## B-lymphocyte antigen CD19 (Cd19) in Mus musculus [P25918]

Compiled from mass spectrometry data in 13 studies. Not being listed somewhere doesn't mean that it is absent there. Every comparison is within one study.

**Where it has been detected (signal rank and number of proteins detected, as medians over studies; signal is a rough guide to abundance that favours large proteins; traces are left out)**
- marginal zone B cells | no. 2000 of 4900 (1 study)
- splenic marginal zone B cells | no. 2000 of 4900 (1 study)
- B cells | no. 2700 of 6800 (2 studies, 2000 to 3400)
- spleen B cells | no. 2600 of 5900 (2 studies, 2500 to 2700)
- spleen | no. 3400 of 8200 (6 studies, 1900 to 6000)
- activated B cells | no. 3300 of 7800 (2 studies, 1900 to 4800)
- bone marrow pro/pre-B cells | no. 2500 of 4200 (1 study)
- NIH-3T3 cells | no. 3300 of 5700 (1 study)
- CD4+ T cells | no. 4900 of 7100 (1 study)

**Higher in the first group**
- leukemia with heterozygous mutant IL7R vs control pro/pre-B cells [sorted CD45-intermediate B220-intermediate IgM-negative pro- and pre-B cell precursors from bone marrow of mice]: 3.2x (n=3)
- 4 weeks vs 1 week of age [spleen of C57BL/6J mice]: 2.6x (n=10)

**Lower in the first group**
- activated vs naive [primary B cells from mouse lymph nodes]: 3.2x (n=3)
- anti-IgM + anti-CD40 + IL-4 (40 h) vs naive [B cells purified from lymph nodes of adult C57BL/6 mice]: 2.3x (n=3)
- anti-IgM + IL-4 (40 h) vs naive [B cells purified from lymph nodes of adult C57BL/6 mice]: 2.2x (n=3)

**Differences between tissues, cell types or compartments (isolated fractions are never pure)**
- thymus vs spleen [Mus musculus]: quantified only in spleen (n=3)